Sus scrofa CTSC (Cathepsin C)

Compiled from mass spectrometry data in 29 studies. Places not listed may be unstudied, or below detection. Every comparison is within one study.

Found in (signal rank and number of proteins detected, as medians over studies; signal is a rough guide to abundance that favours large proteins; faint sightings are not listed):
• peripheral blood mononuclear cells | #170 of 2800 (1 study)
• liver | #280 of 5600 (1 study)
• glomerulus | #190 of 1400 (1 study)
• kidney | #430 of 3300 (1 study)
• fermented sausage (Sus scrofa with Lactococcus lactis) | #390 of 1900 (1 study)
• lung | #660 of 4600 (1 study)
• airway leukocytes | #520 of 2400 (1 study)
• sperm | #470 of 1800 (1 study)
• pancreatic ductal organoids | #1000 of 8300 (1 study)
• lung lower lobe | #790 of 3200 (1 study)
• IPEC-J2 cells (Sus scrofa with Salmonella enterica) | #660 of 2100 (1 study)
• lung upper lobe | #790 of 2900 (1 study)
• lung | #1000 of 4200 (2 studies)
• IPEC-J2 cells | #700 of 2000 (1 study)
• blood plasma | #520 of 1000 (1 study)
• heart left ventricle | #850 of 2400 (2 studies, 790 to 910)
• right atrium | #1500 of 5200 (1 study)
• left atrium | #1600 of 5200 (1 study)
• right ventricle | #1600 of 5000 (1 study)
• longissimus dorsi muscle | #1700 of 5100 (1 study)
• stomach pylorus | #1400 of 3000 (1 study)
• endometrium | #1800 of 5100 (1 study)
• distal colon | #1400 of 3200 (1 study)
• left ventricle | #1800 of 5000 (1 study)
• pancreas | #2100 of 6500 (2 studies, 1700 to 2400)
• jejunum | #1700 of 3500 (1 study)
• duodenum | #1800 of 3500 (1 study)
• anterior pituitary cells | #2400 of 6400 (1 study)
• skeletal muscle | #1700 of 3000 (1 study)
• proximal colon | #1800 of 3500 (1 study)
• granulosa cells | #2200 of 4300 (1 study)
• pituitary gland | #3300 of 6400 (1 study)
• cecum | #2500 of 3500 (1 study)

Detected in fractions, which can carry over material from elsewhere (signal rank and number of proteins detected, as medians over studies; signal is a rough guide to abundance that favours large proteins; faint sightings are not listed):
• liver, cytosol | #200 of 1300 (1 study)
• blood plasma, depleted of abundant proteins | #210 of 1100 (1 study)
• seminal plasma, extracellular vesicles | #250 of 1500 (2 studies, 230 to 270)
• kidney, cytosol | #300 of 1600 (1 study)

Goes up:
• skeletal muscle (tibialis cranialis) of 3.5-month-old pigs; Duchenne muscular dystrophy model (DMD exon 52 deletion) vs wild type: 1.9x (n=3)